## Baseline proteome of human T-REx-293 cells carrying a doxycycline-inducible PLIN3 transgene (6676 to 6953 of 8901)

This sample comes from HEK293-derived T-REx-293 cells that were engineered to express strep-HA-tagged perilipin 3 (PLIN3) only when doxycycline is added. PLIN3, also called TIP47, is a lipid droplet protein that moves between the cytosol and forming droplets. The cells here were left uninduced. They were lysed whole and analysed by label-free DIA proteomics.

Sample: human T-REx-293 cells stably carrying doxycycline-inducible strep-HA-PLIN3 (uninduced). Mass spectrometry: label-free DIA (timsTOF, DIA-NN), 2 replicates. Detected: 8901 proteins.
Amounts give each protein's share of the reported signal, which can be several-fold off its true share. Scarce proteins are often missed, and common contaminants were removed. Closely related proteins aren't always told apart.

| Rank | Gene | Accession | Name | Amount (ppm) |
| --- | --- | --- | --- | --- |
| 6676 | USP54 | Q70EL1 | Ubiquitin carboxyl-terminal hydrolase 54 | 14 |
| 6677 | GGNBP2 | Q9H3C7 | Gametogenetin-binding protein 2 | 14 |
| 6678 | MYD88 | Q99836 | Myeloid differentiation primary response protein MyD88 | 14 |
| 6679 | GFPT2/GFPT1 | O94808 | Glutamine--fructose-6-phosphate aminotransferase [isomerizing] 2 | 13 |
| 6680 | OCM2/OCM | P0CE71 | Oncomodulin-2 | 13 |
| 6681 | ENOSF1 | Q7L5Y1 | Mitochondrial enolase superfamily member 1 | 13 |
| 6682 | CENPL | Q8N0S6 | Centromere protein L | 13 |
| 6683 | ZNF385A | Q96PM9 | Zinc finger protein 385A | 13 |
| 6684 | SUSD5 | O60279 | Sushi domain-containing protein 5 | 13 |
| 6685 | CCDC14 | Q49A88 | Coiled-coil domain-containing protein 14 | 13 |
| 6686 | PLEKHA3 | Q9HB20 | Pleckstrin homology domain-containing family A member 3 | 13 |
| 6687 | VPS37C | A5D8V6 | Vacuolar protein sorting-associated protein 37C | 13 |
| 6688 | DXO | O77932 | Decapping and exoribonuclease protein | 13 |
| 6689 | NOSTRIN | Q8IVI9 | Nostrin | 13 |
| 6690 | CCS | O14618 | Copper chaperone for superoxide dismutase | 13 |
| 6691 | CDX2 | Q99626 | Homeobox protein CDX-2 | 13 |
| 6692 | RUNX2 | Q13950 | Runt-related transcription factor 2 | 13 |
| 6693 | NSMAF | Q92636 | Protein FAN | 13 |
| 6694 | VPS13D | Q5THJ4 | Intermembrane lipid transfer protein VPS13D | 13 |
| 6695 | REL | Q04864 | Proto-oncogene c-Rel | 13 |
| 6696 | SRR | Q9GZT4 | Serine racemase | 13 |
| 6697 | PTGR1 | Q14914 | Prostaglandin reductase 1 | 13 |
| 6698 | PODXL2 | Q9NZ53 | Podocalyxin-like protein 2 | 13 |
| 6699 | HASPIN | Q8TF76 | Serine/threonine-protein kinase haspin | 13 |
| 6700 | WDR89 | Q96FK6 | WD repeat-containing protein 89 | 13 |
| 6701 | TSPYL2 | Q9H2G4 | Testis-specific Y-encoded-like protein 2 | 13 |
| 6702 | PRDM15 | P57071 | PR domain zinc finger protein 15 | 13 |
| 6703 | IFT172 | Q9UG01 | Intraflagellar transport protein 172 homolog | 13 |
| 6704 | SAP30 | O75446 | Histone deacetylase complex subunit SAP30 | 13 |
| 6705 | GMEB1 | Q9Y692 | Glucocorticoid modulatory element-binding protein 1 | 13 |
| 6706 | GSTT2/GSTT2B | P0CG29 | Glutathione S-transferase theta-2 | 13 |
| 6707 | NECTIN1 | Q15223 | Nectin-1 | 13 |
| 6708 | RPUSD4 | Q96CM3 | Pseudouridylate synthase RPUSD4, mitochondrial | 13 |
| 6709 | PCGF5 | Q86SE9 | Polycomb group RING finger protein 5 | 13 |
| 6710 | COL5A1 | P20908 | Collagen alpha-1(V) chain | 13 |
| 6711 | CYB561A3 | Q8NBI2 | Lysosomal membrane ascorbate-dependent ferrireductase CYB561A3 | 13 |
| 6712 | UBOX5 | O94941 | RING finger protein 37 | 13 |
| 6713 | SPTBN5 | Q9NRC6 | Spectrin beta chain, non-erythrocytic 5 | 13 |
| 6714 | HSF1 | Q00613 | Heat shock factor protein 1 | 13 |
| 6715 | AKIRIN2 | Q53H80 | Akirin-2 | 13 |
| 6716 | ARID3A | Q99856 | AT-rich interactive domain-containing protein 3A | 13 |
| 6717 | TRADD | Q15628 | Tumor necrosis factor receptor type 1-associated DEATH domain protein | 13 |
| 6718 | CAMKMT | Q7Z624 | Calmodulin-lysine N-methyltransferase | 13 |
| 6719 | ADA | P00813 | Adenosine deaminase | 13 |
| 6720 | FLYWCH1 | Q4VC44 | FLYWCH-type zinc finger-containing protein 1 | 13 |
| 6721 | PAN3 | Q58A45 | PAN2-PAN3 deadenylation complex subunit PAN3 | 13 |
| 6722 | TTC39C | Q8N584 | Tetratricopeptide repeat protein 39C | 13 |
| 6723 | TRMT61B | Q9BVS5 | tRNA (adenine(58)-N(1))-methyltransferase, mitochondrial | 13 |
| 6724 | VPS41 | P49754 | Vacuolar protein sorting-associated protein 41 homolog | 13 |
| 6725 | GSTM2 | P28161 | Glutathione S-transferase Mu 2 | 13 |
| 6726 | MPHOSPH9 | Q99550 | M-phase phosphoprotein 9 | 13 |
| 6727 | ENTPD6 | O75354 | Ectonucleoside triphosphate diphosphohydrolase 6 | 13 |
| 6728 | APPBP2 | Q92624 | Amyloid protein-binding protein 2 | 13 |
| 6729 | ZNF608 | Q9ULD9 | Zinc finger protein 608 | 13 |
| 6730 | MKRN1 | Q9UHC7 | E3 ubiquitin-protein ligase makorin-1 | 13 |
| 6731 | RAB3D | O95716 | Ras-related protein Rab-3D | 13 |
| 6732 | RNF13 | O43567 | E3 ubiquitin-protein ligase RNF13 | 13 |
| 6733 | MBIP | Q9NS73 | MAP3K12-binding inhibitory protein 1 | 13 |
| 6734 | POLR2M | P0CAP2 | DNA-directed RNA polymerase II subunit GRINL1A | 13 |
| 6735 | INO80 | Q9ULG1 | Chromatin-remodeling ATPase INO80 | 13 |
| 6736 | USP28 | Q96RU2 | Ubiquitin carboxyl-terminal hydrolase 28 | 13 |
| 6737 | SPIRE1 | Q08AE8 | Protein spire homolog 1 | 13 |
| 6738 | MBTPS1 | Q14703 | Membrane-bound transcription factor site-1 protease | 13 |
| 6739 | PRELID3B | Q9Y3B1 | PRELI domain containing protein 3B | 13 |
| 6740 | GAB1 | Q13480 | GRB2-associated-binding protein 1 | 13 |
| 6741 | ZNF224 | Q9NZL3 | Zinc finger protein 224 | 13 |
| 6742 | NRSN2 | Q9GZP1 | Neurensin-2 | 13 |
| 6743 | MARVELD2 | Q8N4S9 | MARVEL domain-containing protein 2 | 13 |
| 6744 | HEXIM2 | Q96MH2 | Protein HEXIM2 | 13 |
| 6745 | RCAN1 | P53805 | Calcipressin-1 | 13 |
| 6746 | TCTN3 | Q6NUS6 | Tectonic-3 | 13 |
| 6747 | ABCB8 | Q9NUT2 | Mitochondrial potassium channel ATP-binding subunit | 13 |
| 6748 | AMOTL1 | Q8IY63 | Angiomotin-like protein 1 | 13 |
| 6749 | MFSD8 | Q8NHS3 | Major facilitator superfamily domain-containing protein 8 | 13 |
| 6750 | RNF34 | Q969K3 | E3 ubiquitin-protein ligase RNF34 | 13 |
| 6751 | CCDC71L | Q8N9Z2 | Coiled-coil domain-containing protein 71L | 13 |
| 6752 | NEBL | O76041 | Nebulette | 13 |
| 6753 | TUT1 | Q9H6E5 | Speckle targeted PIP5K1A-regulated poly(A) polymerase | 13 |
| 6754 | YJU2B | P13994 | Probable splicing factor YJU2B | 13 |
| 6755 | RTTN | Q86VV8 | Rotatin | 13 |
| 6756 | HECTD4 | Q9Y4D8 | Probable E3 ubiquitin-protein ligase HECTD4 | 13 |
| 6757 | NDUFAB1 | O14561 | Acyl carrier protein, mitochondrial | 13 |
| 6758 | DCAF12 | Q5T6F0 | DDB1- and CUL4-associated factor 12 | 13 |
| 6759 | THUMPD2 | Q9BTF0 | U6 snRNA (guanine-N(2))-methyltransferase THUMPD2 | 13 |
| 6760 | IFT57 | Q9NWB7 | Intraflagellar transport protein 57 homolog | 13 |
| 6761 | AIRIM | Q9NX04 | AFG2-interacting ribosome maturation factor | 13 |
| 6762 | HECA | Q9UBI9 | Headcase protein homolog | 13 |
| 6763 | TNKS | O95271 | Poly [ADP-ribose] polymerase tankyrase-1 | 13 |
| 6764 | ERICH5 | Q6P6B1 | Glutamate-rich protein 5 | 13 |
| 6765 | SMCR8 | Q8TEV9 | Guanine nucleotide exchange protein SMCR8 | 13 |
| 6766 | SENP7 | Q9BQF6 | Sentrin-specific protease 7 | 13 |
| 6767 | MRC2 | Q9UBG0 | C-type mannose receptor 2 | 13 |
| 6768 | ADAM15 | Q13444 | Disintegrin and metalloproteinase domain-containing protein 15 | 13 |
| 6769 | RNF6 | Q9Y252 | E3 ubiquitin-protein ligase RNF6 | 13 |
| 6770 | RBM47 | A0AV96 | RNA-binding protein 47 | 13 |
| 6771 | SEMA6A | Q9H2E6 | Semaphorin-6A | 13 |
| 6772 | HSF2 | Q03933 | Heat shock factor protein 2 | 13 |
| 6773 | LRRC8D | Q7L1W4 | Volume-regulated anion channel subunit LRRC8D | 13 |
| 6774 | KIAA0930 | Q6ICG6 | Uncharacterized protein KIAA0930 | 13 |
| 6775 | PGPEP1 | Q9NXJ5 | Pyroglutamyl-peptidase 1 | 13 |
| 6776 | CMIP | Q8IY22 | C-Maf-inducing protein | 13 |
| 6777 | CANT1 | Q8WVQ1 | Soluble calcium-activated nucleotidase 1 | 13 |
| 6778 | UBL3 | O95164 | Ubiquitin-like protein 3 | 13 |
| 6779 | KSR1 | Q8IVT5 | Kinase suppressor of Ras 1 | 13 |
| 6780 | DHX32 | Q7L7V1 | Putative pre-mRNA-splicing factor ATP-dependent RNA helicase DHX32 | 13 |
| 6781 | OGFOD3 | Q6PK18 | 2-oxoglutarate and iron-dependent oxygenase domain-containing protein 3 | 13 |
| 6782 | MINDY1 | Q8N5J2 | Ubiquitin carboxyl-terminal hydrolase MINDY-1 | 13 |
| 6783 | IAH1 | Q2TAA2 | Isoamyl acetate-hydrolyzing esterase 1 homolog | 13 |
| 6784 | KCTD9 | Q7L273 | BTB/POZ domain-containing protein KCTD9 | 13 |
| 6785 | ELOVL2 | Q9NXB9 | Very long chain fatty acid elongase 2 | 13 |
| 6786 | ASL | P04424 | Argininosuccinate lyase | 13 |
| 6787 | SYNE3 | Q6ZMZ3 | Nesprin-3 | 13 |
| 6788 | RBAK | Q9NYW8 | RB-associated KRAB zinc finger protein | 13 |
| 6789 | TM7SF3 | Q9NS93 | Transmembrane 7 superfamily member 3 | 13 |
| 6790 | SH3PXD2B | A1X283 | SH3 and PX domain-containing protein 2B | 13 |
| 6791 | DEAF1 | O75398 | Deformed epidermal autoregulatory factor 1 homolog | 13 |
| 6792 | CABLES1 | Q8TDN4 | CDK5 and ABL1 enzyme substrate 1 | 13 |
| 6793 | TYK2 | P29597 | Non-receptor tyrosine-protein kinase TYK2 | 13 |
| 6794 | WASH3P/WASH2P | C4AMC7 | Putative WAS protein family homolog 3 | 13 |
| 6795 | TIMP2 | P16035 | Metalloproteinase inhibitor 2 | 13 |
| 6796 | ADGRA3 | Q8IWK6 | Adhesion G protein-coupled receptor A3 | 13 |
| 6797 | PLXNA2 | O75051 | Plexin-A2 | 13 |
| 6798 | UBL5 | Q9BZL1 | Ubiquitin-like protein 5 | 13 |
| 6799 | DIS3L2 | Q8IYB7 | DIS3-like exonuclease 2 | 13 |
| 6800 | ZDHHC2 | Q9UIJ5 | Palmitoyltransferase ZDHHC2 | 13 |
| 6801 | ABCC2 | Q92887 | ATP-binding cassette sub-family C member 2 | 13 |
| 6802 | POM121 | Q96HA1 | Nuclear envelope pore membrane protein POM 121 | 13 |
| 6803 | POLE4 | Q9NR33 | DNA polymerase epsilon subunit 4 | 13 |
| 6804 | ZBTB17 | Q13105 | Zinc finger and BTB domain-containing protein 17 | 13 |
| 6805 | MICOS10 | Q5TGZ0 | MICOS complex subunit MIC10 | 13 |
| 6806 | TFPT | P0C1Z6 | TCF3 fusion partner | 13 |
| 6807 | ELL2 | O00472 | RNA polymerase II elongation factor ELL2 | 13 |
| 6808 | TMEM161B | Q8NDZ6 | Transmembrane protein 161B | 13 |
| 6809 | ARL13B | Q3SXY8 | ADP-ribosylation factor-like protein 13B | 13 |
| 6810 | PPP1R21 | Q6ZMI0 | Protein phosphatase 1 regulatory subunit 21 | 13 |
| 6811 | NHSL1 | Q5SYE7 | NHS-like protein 1 | 13 |
| 6812 | MYSM1 | Q5VVJ2 | Deubiquitinase MYSM1 | 13 |
| 6813 | CENPA | P49450 | Histone H3-like centromeric protein A | 13 |
| 6814 | CENPN | Q96H22 | Centromere protein N | 13 |
| 6815 | MTMR3 | Q13615 | Phosphatidylinositol-3,5-bisphosphate 3-phosphatase MTMR3 | 13 |
| 6816 | RNF115 | Q9Y4L5 | E3 ubiquitin-protein ligase RNF115 | 13 |
| 6817 | ANKS6 | Q68DC2 | Ankyrin repeat and SAM domain-containing protein 6 | 13 |
| 6818 | PAM | P19021 | Peptidyl-glycine alpha-amidating monooxygenase | 13 |
| 6819 | CSNK1G1 | Q9HCP0 | Casein kinase I isoform gamma-1 | 13 |
| 6820 | C1orf226 | A1L170 | Uncharacterized protein C1orf226 | 13 |
| 6821 | IFT43 | Q96FT9 | Intraflagellar transport protein 43 homolog | 13 |
| 6822 | RAB27B | O00194 | Ras-related protein Rab-27B | 13 |
| 6823 | NARF | Q9UHQ1 | Nuclear prelamin A recognition factor | 13 |
| 6824 | RPGR | Q92834 | X-linked retinitis pigmentosa GTPase regulator | 13 |
| 6825 | ARL14EP | Q8N8R7 | ARL14 effector protein | 13 |
| 6826 | ARL6IP6 | Q8N6S5 | ADP-ribosylation factor-like protein 6-interacting protein 6 | 13 |
| 6827 | CEP72 | Q9P209 | Centrosomal protein of 72 kDa | 13 |
| 6828 | CHURC1 | Q8WUH1 | Protein Churchill | 13 |
| 6829 | ZFP62 | Q8NB50 | Zinc finger protein 62 homolog | 13 |
| 6830 | ISL2 | Q96A47 | Insulin gene enhancer protein ISL-2 | 13 |
| 6831 | RPGRIP1L | Q68CZ1 | Protein fantom | 13 |
| 6832 | NPR3 | P17342 | Atrial natriuretic peptide receptor 3 | 13 |
| 6833 | DPH6 | Q7L8W6 | Diphthine--ammonia ligase | 13 |
| 6834 | NHEJ1 | Q9H9Q4 | Non-homologous end-joining factor 1 | 13 |
| 6835 | MTUS1 | Q9ULD2 | Microtubule-associated tumor suppressor 1 | 13 |
| 6836 | TBX3 | O15119 | T-box transcription factor TBX3 | 13 |
| 6837 | SNX14 | Q9Y5W7 | Sorting nexin-14 | 13 |
| 6838 | PPCDC | Q96CD2 | Phosphopantothenoylcysteine decarboxylase | 13 |
| 6839 | TMEM242 | Q9NWH2 | Transmembrane protein 242 | 13 |
| 6840 | KCTD10 | Q9H3F6 | BTB/POZ domain-containing adapter for CUL3-mediated RhoA degradation protein 3 | 13 |
| 6841 | CLIP2 | Q9UDT6 | CAP-Gly domain-containing linker protein 2 | 13 |
| 6842 | CYBRD1 | Q53TN4 | Plasma membrane ascorbate-dependent reductase CYBRD1 | 13 |
| 6843 | TMEM231 | Q9H6L2 | Transmembrane protein 231 | 13 |
| 6844 | DOP1A | Q5JWR5 | Protein DOP1A | 13 |
| 6845 | LIN54 | Q6MZP7 | Protein lin-54 homolog | 13 |
| 6846 | EMSY | Q7Z589 | BRCA2-interacting transcriptional repressor EMSY | 13 |
| 6847 | SGMS1 | Q86VZ5 | Phosphatidylcholine:ceramide cholinephosphotransferase 1 | 13 |
| 6848 | CENPO | Q9BU64 | Centromere protein O | 13 |
| 6849 | RPE | Q96AT9 | Ribulose-phosphate 3-epimerase | 13 |
| 6850 | OSTC | Q9NRP0 | Oligosaccharyltransferase complex subunit OSTC | 13 |
| 6851 | BAHD1 | Q8TBE0 | Bromo adjacent homology domain-containing 1 protein | 13 |
| 6852 | GDPGP1 | Q6ZNW5 | GDP-D-glucose phosphorylase 1 | 13 |
| 6853 | ZNF316 | A6NFI3 | Zinc finger protein 316 | 13 |
| 6854 | B9D2 | Q9BPU9 | B9 domain-containing protein 2 | 13 |
| 6855 | SCNM1 | Q9BWG6 | Sodium channel modifier 1 | 13 |
| 6856 | SAMD11 | Q96NU1 | Sterile alpha motif domain-containing protein 11 | 13 |
| 6857 | TRIM3 | O75382 | Tripartite motif-containing protein 3 | 13 |
| 6858 | SPTA1 | P02549 | Spectrin alpha chain, erythrocytic 1 | 13 |
| 6859 | CLOCK | O15516 | Circadian locomoter output cycles protein kaput | 13 |
| 6860 | AMMECR1 | Q9Y4X0 | Nuclear protein AMMECR1 | 13 |
| 6861 | PGAP1 | Q75T13 | GPI inositol-deacylase | 13 |
| 6862 | USP34 | Q70CQ2 | Ubiquitin carboxyl-terminal hydrolase 34 | 13 |
| 6863 | LSM11 | P83369 | U7 snRNA-associated Sm-like protein LSm11 | 13 |
| 6864 | MEIS1/MEIS2 | O00470 | Homeobox protein Meis1 | 13 |
| 6865 | C3orf38 | Q5JPI3 | Uncharacterized protein C3orf38 | 12 |
| 6866 | SMARCAL1 | Q9NZC9 | SWI/SNF-related matrix-associated actin-dependent regulator of chromatin subfamily A-like protein 1 | 12 |
| 6867 | F2RL1 | P55085 | Proteinase-activated receptor 2 | 12 |
| 6868 | ZNF462 | Q96JM2 | Zinc finger protein 462 | 12 |
| 6869 | CCHCR1 | Q8TD31 | Coiled-coil alpha-helical rod protein 1 | 12 |
| 6870 | FOXP4 | Q8IVH2 | Forkhead box protein P4 | 12 |
| 6871 | PIP5K1C | O60331 | Phosphatidylinositol 4-phosphate 5-kinase type-1 gamma | 12 |
| 6872 | PFKFB4 | Q16877 | 6-phosphofructo-2-kinase/fructose-2,6-bisphosphatase 4 | 12 |
| 6873 | ZNF146 | Q15072 | Zinc finger protein OZF | 12 |
| 6874 | DHRS4L2 | Q6PKH6 | Dehydrogenase/reductase SDR family member 4-like 2 | 12 |
| 6875 | CENPQ | Q7L2Z9 | Centromere protein Q | 12 |
| 6876 | ZNF131 | P52739 | Zinc finger protein 131 | 12 |
| 6877 | NCOA6 | Q14686 | Nuclear receptor coactivator 6 | 12 |
| 6878 | ZFP1 | Q6P2D0 | Zinc finger protein 1 homolog | 12 |
| 6879 | ATF3 | P18847 | Cyclic AMP-dependent transcription factor ATF-3 | 12 |
| 6880 | SMYD4 | Q8IYR2 | Protein-lysine N-methyltransferase SMYD4 | 12 |
| 6881 | TYW5 | A2RUC4 | tRNA wybutosine-synthesizing protein 5 | 12 |
| 6882 | BCL11A | Q9H165 | BCL11 transcription factor A | 12 |
| 6883 | ZDHHC18 | Q9NUE0 | Palmitoyltransferase ZDHHC18 | 12 |
| 6884 | PMAIP1 | Q13794 | Phorbol-12-myristate-13-acetate-induced protein 1 | 12 |
| 6885 | SDK2 | Q58EX2 | Protein sidekick-2 | 12 |
| 6886 | DSTYK | Q6XUX3 | Dual serine/threonine and tyrosine protein kinase | 12 |
| 6887 | EPC2 | Q52LR7 | Enhancer of polycomb homolog 2 | 12 |
| 6888 | RCSD1 | Q6JBY9 | CapZ-interacting protein | 12 |
| 6889 | NCOA3 | Q9Y6Q9 | Nuclear receptor coactivator 3 | 12 |
| 6890 | FOSB | P53539 | Protein FosB | 12 |
| 6891 | DMWD | Q09019 | Dystrophia myotonica WD repeat-containing protein | 12 |
| 6892 | PHLPP1 | O60346 | PH domain leucine-rich repeat-containing protein phosphatase 1 | 12 |
| 6893 | TRIM49C | P0CI26 | Tripartite motif-containing protein 49C | 12 |
| 6894 | TPPP | O94811 | Tubulin polymerization-promoting protein | 12 |
| 6895 | AP3M2 | P53677 | AP-3 complex subunit mu-2 | 12 |
| 6896 | AP1S3 | Q96PC3 | AP-1 complex subunit sigma-3 | 12 |
| 6897 | MLLT10 | P55197 | Protein AF-10 | 12 |
| 6898 | GNPTG | Q9UJJ9 | N-acetylglucosamine-1-phosphotransferase subunit gamma | 12 |
| 6899 | RBFA | Q8N0V3 | Putative ribosome-binding factor A, mitochondrial | 12 |
| 6900 | SINHCAF | Q9NP50 | SIN3-HDAC complex-associated factor | 12 |
| 6901 | N4BP2L2 | Q92802 | NEDD4-binding protein 2-like 2 | 12 |
| 6902 | MTRF1 | O75570 | Peptide chain release factor 1, mitochondrial | 12 |
| 6903 | KANSL3 | Q9P2N6 | KAT8 regulatory NSL complex subunit 3 | 12 |
| 6904 | GEMIN7 | Q9H840 | Gem-associated protein 7 | 12 |
| 6905 | CEP350 | Q5VT06 | Centrosome-associated protein 350 | 12 |
| 6906 | MIGA1 | Q8NAN2 | Mitoguardin 1 | 12 |
| 6907 | MAP2K5 | Q13163 | Dual specificity mitogen-activated protein kinase kinase 5 | 12 |
| 6908 | DOT1L | Q8TEK3 | Histone-lysine N-methyltransferase, H3 lysine-79 specific | 12 |
| 6909 | HOXD3 | P31249 | Homeobox protein Hox-D3 | 12 |
| 6910 | EMC9 | Q9Y3B6 | ER membrane protein complex subunit 9 | 12 |
| 6911 | CNNM2 | Q9H8M5 | Metal transporter CNNM2 | 12 |
| 6912 | TMEM63B | Q5T3F8 | Mechanosensitive cation channel TMEM63B | 12 |
| 6913 | RAB20 | Q9NX57 | Ras-related protein Rab-20 | 12 |
| 6914 | MADD | Q8WXG6 | MAP kinase-activating death domain protein | 12 |
| 6915 | CMTR2 | Q8IYT2 | Cap-specific mRNA (nucleoside-2'-O-)-methyltransferase 2 | 12 |
| 6916 | STK11 | Q15831 | Serine/threonine-protein kinase STK11 | 12 |
| 6917 | SPPL2B | Q8TCT7 | Signal peptide peptidase-like 2B | 12 |
| 6918 | VPS8 | Q8N3P4 | Vacuolar protein sorting-associated protein 8 homolog | 12 |
| 6919 | WASF3 | Q9UPY6 | Actin-binding protein WASF3 | 12 |
| 6920 | NUMBL | Q9Y6R0 | Numb-like protein | 12 |
| 6921 | PXDN | Q92626 | Peroxidasin homolog | 12 |
| 6922 | ASTE1 | Q2TB18 | Single-strand DNA endonuclease ASTE1 | 12 |
| 6923 | PXN | P49023 | Paxillin | 12 |
| 6924 | ADNP2 | Q6IQ32 | Activity-dependent neuroprotector homeobox protein 2 | 12 |
| 6925 | RNF169 | Q8NCN4 | E3 ubiquitin-protein ligase RNF169 | 12 |
| 6926 | COL6A1 | P12109 | Collagen alpha-1(VI) chain | 12 |
| 6927 | SDK1 | Q7Z5N4 | Protein sidekick-1 | 12 |
| 6928 | SMIM13 | P0DJ93 | Small integral membrane protein 13 | 12 |
| 6929 | RREB1 | Q92766 | Ras-responsive element-binding protein 1 | 12 |
| 6930 | KIAA0586 | Q9BVV6 | Protein TALPID3 | 12 |
| 6931 | KDM6B | O15054 | Lysine-specific demethylase 6B | 12 |
| 6932 | KANK1 | Q14678 | KN motif and ankyrin repeat domain-containing protein 1 | 12 |
| 6933 | NFATC1 | O95644 | Nuclear factor of activated T-cells, cytoplasmic 1 | 12 |
| 6934 | CADPS2 | Q86UW7 | Calcium-dependent secretion activator 2 | 12 |
| 6935 | DNMBP | Q6XZF7 | Dynamin-binding protein | 12 |
| 6936 | HDAC4 | P56524 | Histone deacetylase 4 | 12 |
| 6937 | PCDH1 | Q08174 | Protocadherin-1 | 12 |
| 6938 | SGO2 | Q562F6 | Shugoshin 2 | 12 |
| 6939 | GLI3 | P10071 | Transcriptional activator GLI3 | 12 |
| 6940 | SLC25A46 | Q96AG3 | Mitochondrial outer membrane protein SLC25A46 | 12 |
| 6941 | MEF2A/MEF2C/MEF2D | Q02078 | Myocyte-specific enhancer factor 2A | 12 |
| 6942 | MAP3K21 | Q5TCX8 | Mitogen-activated protein kinase kinase kinase 21 | 12 |
| 6943 | CA13 | Q8N1Q1 | Carbonic anhydrase 13 | 12 |
| 6944 | TNRC6C | Q9HCJ0 | Trinucleotide repeat-containing gene 6C protein | 12 |
| 6945 | NINL | Q9Y2I6 | Ninein-like protein | 12 |
| 6946 | LZTR1 | Q8N653 | Leucine-zipper-like transcriptional regulator 1 | 12 |
| 6947 | TRDMT1 | O14717 | tRNA (cytosine(38)-C(5))-methyltransferase | 12 |
| 6948 | NDFIP2 | Q9NV92 | NEDD4 family-interacting protein 2 | 12 |
| 6949 | IFT46 | Q9NQC8 | Intraflagellar transport protein 46 homolog | 12 |
| 6950 | B3GNT2 | Q9NY97 | N-acetyllactosaminide beta-1,3-N-acetylglucosaminyltransferase 2 | 12 |
| 6951 | SIRT7 | Q9NRC8 | NAD-dependent protein deacetylase sirtuin-7 | 12 |
| 6952 | TMEM39B | Q9GZU3 | Transmembrane protein 39B | 12 |
| 6953 | PHF12 | Q96QT6 | PHD finger protein 12 | 12 |